== PA1624, Uncharacterized protein PA1624 in Pseudomonas aeruginosa ==

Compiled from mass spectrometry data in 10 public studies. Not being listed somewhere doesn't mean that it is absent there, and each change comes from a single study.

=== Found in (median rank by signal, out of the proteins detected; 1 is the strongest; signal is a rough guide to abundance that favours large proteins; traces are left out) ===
  cultured cells [no. 1300 of 3300 (7 studies, 960 to 1800)]
  cultured cells (Pseudomonas aeruginosa with Pseudomonas phage WCHPA-P1) [no. 1900 of 3400 (1 study)]
  cultured cells (Pseudomonas aeruginosa with Pseudomonas phage phiKZ) [no. 1900 of 3000 (2 studies, 1800 to 1900)]

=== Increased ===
  Pseudomonas aeruginosa clinical isolate LESB58 grown in cation-adjusted Mueller-Hinton broth | hydrogen peroxide (2 h) vs untreated 2 h control | 1.8-fold (n=4)
  Pseudomonas aeruginosa cultured in LB medium to early stationary phase | oxaborole-resistant mutant 5 vs wild type | 2.6-fold (n=4)
  Pseudomonas aeruginosa cultured in LB medium to early stationary phase | oxaborole-resistant mutant 7 vs wild type | 2.6-fold (n=4)
  Pseudomonas aeruginosa cultured in LB medium to early stationary phase | oxaborole-resistant mutant 10 vs wild type | 3.6-fold (n=4)
  Pseudomonas aeruginosa cultured in LB medium to early stationary phase | oxaborole-resistant mutant 11 vs wild type | 3.6-fold (n=4)

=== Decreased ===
  Pseudomonas aeruginosa clinical isolate LESB58 grown in cation-adjusted Mueller-Hinton broth | aztreonam (4 h) vs untreated 4 h control | 4-fold (n=4)
  Pseudomonas aeruginosa clinical isolate LESB58 grown in cation-adjusted Mueller-Hinton broth | carbenicillin (4 h) vs untreated 4 h control | 1.6-fold (n=4)
  Pseudomonas aeruginosa clinical isolate LESB58 grown in cation-adjusted Mueller-Hinton broth | piperacillin (4 h) vs untreated 4 h control | 3.3-fold (n=4)